== Chaperone DnaJ protein, putative (Tc00.1047053510575.200) in Trypanosoma cruzi ==

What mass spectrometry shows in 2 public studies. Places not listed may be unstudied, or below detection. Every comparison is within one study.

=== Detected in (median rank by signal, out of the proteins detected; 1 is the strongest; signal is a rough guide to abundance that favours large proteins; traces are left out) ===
• cultured cells  rank 150 of 3200 (1 study)
• epimastigotes  rank 620 of 7500 (1 study)
• amastigotes  rank 790 of 4700 (1 study)
• cultured cells (Trypanosoma cruzi with Rattus norvegicus)  rank 780 of 3100 (1 study)
• trypomastigotes  rank 1400 of 3400 (1 study)

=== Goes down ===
• Trypanosoma cruzi Sylvio X10 metacyclic trypomastigotes purified from culture vs Trypanosoma cruzi Sylvio X10 epimastigotes from axenic culture | metacyclic trypomastigotes vs epimastigotes | 3.6x (n=4)
• Trypanosoma cruzi Sylvio X10 amastigotes purified from infected H9-C2 cardiomyocyte cultures vs Trypanosoma cruzi Sylvio X10 epimastigotes from axenic culture | amastigotes vs epimastigotes | 3.5x (n=4)
• Trypanosoma cruzi Sylvio X10 cell culture-derived trypomastigotes from infected H9-C2 cardiomyocyte cultures vs Trypanosoma cruzi Sylvio X10 epimastigotes from axenic culture | cell-derived trypomastigotes vs epimastigotes | 3.1x (n=4)